# tRNA pseudouridine synthase B (truB) in Escherichia coli

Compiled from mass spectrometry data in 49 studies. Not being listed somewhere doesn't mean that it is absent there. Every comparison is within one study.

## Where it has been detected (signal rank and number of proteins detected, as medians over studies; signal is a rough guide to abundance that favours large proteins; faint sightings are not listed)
* cultured cells (Escherichia coli with Escherichia virus T7); rank 660 of 2700 (1 study)
* cultured cells (Escherichia coli with Escherichia phage hildybeyeler); rank 1000 of 2400 (1 study)
* cultured cells; rank 930 of 1900 (42 studies, middle half 660 to 1100)
* cultured cells (Escherichia coli with Piromyces finnis); rank 920 of 1600 (1 study)
* biofilm; rank 1200 of 2400 (1 study)

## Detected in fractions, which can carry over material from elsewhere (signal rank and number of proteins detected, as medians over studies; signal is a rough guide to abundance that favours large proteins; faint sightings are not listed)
* cultured cells, 50S ribosomal particles; rank 120 of 860 (1 study)
* cultured cells, OOPS interphase; rank 170 of 1100 (1 study)
* cultured cells, 20S particles; rank 290 of 1100 (1 study)
* cultured cells, soluble fraction; rank 520 of 2100 (1 study)
* cultured cells, insoluble fraction; rank 620 of 2200 (1 study)

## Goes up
* Escherichia coli W3110 Δrha cells carrying a rhamnose-inducible expression vector, grown in LB; periplasmic hGH production (DsbA signal peptide) vs empty vector: quantified only in DsbA-hGH (n=3)
* Escherichia coli W3110 Δrha cells carrying a rhamnose-inducible expression vector, grown in LB; periplasmic hGH production (Hbp signal peptide) vs empty vector: quantified only in Hbp-hGH (n=3)
* Escherichia coli W3110 Δrha cells carrying a rhamnose-inducible expression vector, grown in LB; periplasmic hGH production (PhoA signal peptide) vs empty vector: quantified only in PhoA-hGH (n=3)
* Escherichia coli K-12 cells growing in LB; 90 min outgrowth vs stationary phase (0 min): 4.6x (n=2)
* Escherichia coli MG1655 cultures grown to mid-log phase; rpoB H526Y mutant vs wild type: 2.2x (n=3)
* Escherichia coli ATCC 25922 cells grown in LB to early stationary phase; corramycin (0.125x MIC) vs DMSO: 1.7x (n=4)

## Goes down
* Escherichia coli K-12 MG1655 cells; L31 deletion vs wild type: 2.4x (n=3)
* 40S particles from sucrose gradients of Escherichia coli K-12 cells vs 50S ribosomal particles from sucrose gradients of Escherichia coli K-12 cells; 40S particles vs 50S particles, both in rneΔMTS strain: 3.4x (n=4)
* Escherichia coli K-12 DH5α cells grown in M9LB medium; early stationary phase vs exponential phase: 1.3x (n=3)

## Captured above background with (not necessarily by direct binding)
* anti-FLAG pull-downs from Escherichia coli K12 lysate with TEV elution; RpoB-SPA pull-down vs untagged K12 mock pull-down: quantified only in RpoB bait (n=3, technical repeats)